Title: PE P-18:1_20:2

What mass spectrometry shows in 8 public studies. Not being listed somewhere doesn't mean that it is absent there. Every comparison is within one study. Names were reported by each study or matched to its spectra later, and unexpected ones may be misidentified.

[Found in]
• 1771 cells (Canis lupus familiaris) [1 study]
• 17CM98 cells (Canis lupus familiaris) [1 study]
• Abram cells (Canis lupus familiaris) [1 study]
• Angus cells (Canis lupus familiaris) [1 study]
• Bliley cells (Canis lupus familiaris) [1 study]
• C2 cells (Canis lupus familiaris) [1 study]
• CML6M cells (Canis lupus familiaris) [1 study]
• CMT27 cells (Canis lupus familiaris) [1 study]
• CTAC cells (Canis lupus familiaris) [1 study]
• Cindy-HSA cells (Canis lupus familiaris) [1 study]
• D17 cells (Canis lupus familiaris) [1 study]
• DH82 cells (Canis lupus familiaris) [1 study]
• Den-HSA cells (Canis lupus familiaris) [1 study]
• Gracie cells (Canis lupus familiaris) [1 study]
• Jones cells (Canis lupus familiaris) [1 study]
• Kinsey cells (Canis lupus familiaris) [1 study]
• McKinley cells (Canis lupus familiaris) [1 study]
• Moresco cells (Canis lupus familiaris) [1 study]
• OS24 cells (Canis lupus familiaris) [1 study]
• OSA8 cells (Canis lupus familiaris) [1 study]
• SB cells (Canis lupus familiaris) [1 study]
• STSA-1 cells (Canis lupus familiaris) [1 study]
• Tyler2 cells (Canis lupus familiaris) [1 study]
• Yamane cells (Canis lupus familiaris) [1 study]
• superior frontal grey matter (Homo sapiens) [1 study]
• superior frontal white matter (Homo sapiens) [1 study]
• superior parietal grey matter (Homo sapiens) [1 study]
• superior parietal white matter (Homo sapiens) [1 study]
• MCF-7 cells (Homo sapiens) [1 study]
• A549 cells (Homo sapiens) [1 study]
• adrenal gland (Mus musculus) [1 study]
• brain (Mus musculus) [1 study]
• bone marrow-derived macrophages (Mus musculus) [1 study]
• liver (Mus musculus) [1 study]
• embryonic fibroblasts (Mus musculus) [1 study]

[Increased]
• TLR2 ligand (48 h) vs untreated — bone marrow-derived macrophages from male C57BL/6J mice — 1.7-fold (n=4)
• TLR7 ligand (48 h) vs untreated — bone marrow-derived macrophages from male C57BL/6J mice — 2.1-fold (n=4)
• TLR9 ligand (48 h) vs untreated — bone marrow-derived macrophages from male C57BL/6J mice — 2.3-fold (n=4)
• TLR2 ligand (48 h) vs no ligand, both preloaded with acetylated LDL — bone marrow-derived macrophages from male C57BL/6J mice — 2-fold (n=4); this study has 2 more such comparisons
• TLR2 ligand (48 h) vs untreated — bone marrow-derived macrophages differentiated in culture from C57BL/6J mice — 1.6-fold (n=4)
• TLR7 ligand (48 h) vs untreated — bone marrow-derived macrophages differentiated in culture from C57BL/6J mice — 1.9-fold (n=4)
• TLR9 ligand (48 h) vs untreated — bone marrow-derived macrophages differentiated in culture from C57BL/6J mice — 1.7-fold (n=4)
• TLR2 ligand (48 h) vs untreated — bone marrow-derived macrophages from C57BL/6J mice — 1.5-fold (n=4)
• chronic 10% CCl4 vs olive oil control — liver of adult male mice — 2.6-fold (n=6)
• acute 5% CCl4 vs olive oil control — liver of adult male mice — 2-fold (n=6)

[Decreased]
• acetylated LDL preload vs untreated — bone marrow-derived macrophages from male C57BL/6J mice — 1.9-fold (n=4)
• TLR3 ligand (48 h) vs untreated — bone marrow-derived macrophages from male C57BL/6J mice — 1.6-fold (n=4)
• TLR4 ligand (48 h) vs no ligand, both preloaded with acetylated LDL — bone marrow-derived macrophages from male C57BL/6J mice — 1.6-fold (n=4)
• TLR3 ligand (48 h) vs untreated — bone marrow-derived macrophages differentiated in culture from C57BL/6J mice — 2-fold (n=4)
• TLR3 ligand (48 h) vs untreated, wild type — bone marrow-derived macrophages from C57BL/6J mice — 1.9-fold (n=3)
• TLR4 ligand plus interferon-gamma vs untreated, in IFNAR knockout cells — bone marrow-derived macrophages from C57BL/6J mice, IFNAR knockout — 2.8-fold (n=4)